# Equus caballus MASP2, MBL associated serine protease 2

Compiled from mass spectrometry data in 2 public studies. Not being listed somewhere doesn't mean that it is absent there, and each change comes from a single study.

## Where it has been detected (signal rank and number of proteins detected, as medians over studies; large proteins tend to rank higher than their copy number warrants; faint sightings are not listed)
- deep digital flexor tendon [no. 2500 of 3900 (1 study)]

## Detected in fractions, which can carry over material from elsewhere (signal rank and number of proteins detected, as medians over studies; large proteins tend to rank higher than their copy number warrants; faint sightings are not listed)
- blood plasma, depleted of abundant proteins [no. 270 of 930 (1 study)]

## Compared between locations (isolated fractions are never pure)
- deep digital flexor tendon vs common digital extensor tendon [Equus caballus]: 1.7× higher (n=19)